Title: RBL2, Tubulin-specific chaperone A in Saccharomyces cerevisiae

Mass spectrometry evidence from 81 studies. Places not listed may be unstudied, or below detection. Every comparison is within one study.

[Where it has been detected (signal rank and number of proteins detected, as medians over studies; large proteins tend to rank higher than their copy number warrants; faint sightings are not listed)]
- colonies | no. 300 of 2500 (1 study)
- cultured cells | no. 760 of 3200 (72 studies, middle half 540 to 1100)
- meiotic cells | no. 1100 of 2600 (1 study)

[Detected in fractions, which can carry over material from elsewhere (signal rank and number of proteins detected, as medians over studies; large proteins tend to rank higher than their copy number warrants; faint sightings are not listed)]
- cultured cells, soluble fraction | no. 410 of 2700 (1 study)
- cultured cells, cytosol | no. 710 of 2600 (1 study)

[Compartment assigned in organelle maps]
- cytosol | yeast cells

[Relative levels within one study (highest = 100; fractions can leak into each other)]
- fractions of cultured cells: whole 100, crude membranes 18, ER membranes, Rtn1 immunoisolation 5, carbonate-washed membranes 5
- fractions of cultured cells: 30 kDa filter retentate 100, 50 kDa filter retentate 66, 100 kDa filter retentate 38
- fractions of cultured cells: cytosol 100, 3,000 g pellet 58, 1,000 g pellet 51, 12,000 g pellet 47, down to 78,000 g pellet 27

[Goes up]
- ups1Δ vs wild type [Saccharomyces cerevisiae cells grown in synthetic complete glucose medium]: 1.5-fold (n=4)
- desiccated and rehydrated soluble fraction vs total lysate [clarified lysate of Saccharomyces cerevisiae BY4742 cells from log-phase culture]: 2.6-fold (n=3)
- prior heat shock vs no heat shock, 1 h glucose starvation [haploid Saccharomyces cerevisiae cells grown in SCD medium]: 2.2-fold (n=4)
- prior heat shock vs no heat shock, 20 h glucose starvation [haploid Saccharomyces cerevisiae cells grown in SCD medium]: 2.1-fold (n=4)
- 37 °C vs 23 °C in wild type [mitochondria isolated from Saccharomyces cerevisiae YPH499 cells]: 3.2-fold (n=4)

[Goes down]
- spe1 deletion vs wild type, both under 6 h nitrogen starvation [Saccharomyces cerevisiae BY4741 yeast cells]: 1.6-fold (n=4)
- atg13 deletion vs wild type, both under nitrogen starvation [Saccharomyces cerevisiae W303-derived yeast cells]: 2.4-fold (n=3)
- atg13 pho81 double deletion vs wild type, both under nitrogen starvation [Saccharomyces cerevisiae W303-derived yeast cells]: 2.3-fold (n=3)
- ethanol vs glucose as carbon source, wild type [Saccharomyces cerevisiae cells]: 1.8-fold (n=4)

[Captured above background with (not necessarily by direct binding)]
- His-Hsc82 pull-down vs untagged strain pull-down [cobalt-affinity pull-downs from UV-irradiated Saccharomyces cerevisiae W303 cells]: quantified only in His-Hsc82 WT (n=3)
- His-Hsp90-Bpa pull-down vs untagged strain pull-down [cobalt-affinity pull-downs from UV-irradiated Saccharomyces cerevisiae W303 cells]: quantified only in Hsp90-Bpa (n=3)

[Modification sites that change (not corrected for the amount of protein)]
- S94 phosphorylation (P48606): 8 days of starvation vs exponential growth, both untreated [Saccharomyces cerevisiae cells grown in SD medium]: 6.6-fold higher (n=3)
- S94 phosphorylation (P48606): heat shock vs exponential growth, both untreated [Saccharomyces cerevisiae cells grown in SD medium]: 19-fold higher (n=3)